== SPBC1711.08 (Uncharacterized protein C1711.08) in Schizosaccharomyces pombe [Q9P782] ==

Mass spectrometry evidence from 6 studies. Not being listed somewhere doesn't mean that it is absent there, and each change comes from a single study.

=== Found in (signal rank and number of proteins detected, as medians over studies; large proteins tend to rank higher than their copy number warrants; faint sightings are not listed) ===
* cultured cells — no. 470 of 1800 (4 studies, 350 to 660)

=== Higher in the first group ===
* culture medium of Schizosaccharomyces pombe cells grown in defined synthetic medium for 12 h | phosphate starvation for 12 h vs phosphate-replete medium | 6.5x (n=3)

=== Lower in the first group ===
* Schizosaccharomyces pombe whole-cell lysates | phosphate-free medium for 24 h vs before starvation | 1.3x